**LOC100788470, Carbamoyl phosphate synthase small chain, chloroplastic, Glycine max**

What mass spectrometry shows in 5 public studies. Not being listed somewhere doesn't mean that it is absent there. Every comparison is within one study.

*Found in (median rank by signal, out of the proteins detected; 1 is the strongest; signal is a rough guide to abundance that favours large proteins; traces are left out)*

root	#1600 of 5500 (1 study)
radicle	#1200 of 3100 (1 study)
seed	#1500 of 3500 (1 study)
alternative protein food	#1700 of 4300 (1 study)
leaf	#2800 of 7200 (1 study)